Solute carrier family 35 member B4 (Slc35b4), Rattus norvegicus

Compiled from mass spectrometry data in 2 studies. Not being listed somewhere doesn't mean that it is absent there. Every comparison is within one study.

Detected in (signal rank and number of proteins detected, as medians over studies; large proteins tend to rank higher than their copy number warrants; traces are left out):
- NR8383 cells — rank 3200 of 6000 (1 study)
- INS-1E cells — rank 5900 of 10000 (1 study)

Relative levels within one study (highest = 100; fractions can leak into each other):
- fractions of INS-1E cells: membranes 100, whole 38, nucleus 29

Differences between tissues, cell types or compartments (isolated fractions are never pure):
- Rattus norvegicus INS-1E cells | membrane fraction vs total lysate | 2.1× higher (n=3)